== VPS20.1 Vacuolar protein sorting-associated protein 20 homolog 1 in Arabidopsis thaliana ==

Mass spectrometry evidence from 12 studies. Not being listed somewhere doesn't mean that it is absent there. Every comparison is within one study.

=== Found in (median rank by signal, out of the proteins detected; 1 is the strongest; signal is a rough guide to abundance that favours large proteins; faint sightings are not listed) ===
whole plant: no. 2800 of 8500 (2 studies, 2300 to 3300)
leaf: no. 2400 of 3700 (1 study)
seedling: no. 3600 of 5400 (5 studies, 2100 to 4600)
shoot: no. 3900 of 6100 (2 studies, 3700 to 4200)
root: no. 4500 of 7100 (4 studies, 2900 to 5200)

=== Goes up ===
pNHP1 line vs wild type [leaves of 28-day-old Arabidopsis thaliana plants]: 49-fold (n=3)
pNHP2 line vs wild type [leaves of 28-day-old Arabidopsis thaliana plants]: 59-fold (n=3)
nitrogen starvation vs control with nitrogen, in atg7 knockout [Arabidopsis thaliana plants]: 13-fold (n=4)

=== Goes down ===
48 h white light vs 0 h (etiolated) [whole seedlings of Arabidopsis thaliana Col-0 grown 3 days in the dark]: 1.5-fold (n=3)
72 h white light vs 0 h (etiolated) [whole seedlings of Arabidopsis thaliana Col-0 grown 3 days in the dark]: 1.9-fold (n=3)
96 h white light vs 0 h (etiolated) [whole seedlings of Arabidopsis thaliana Col-0 grown 3 days in the dark]: 1.7-fold (n=3)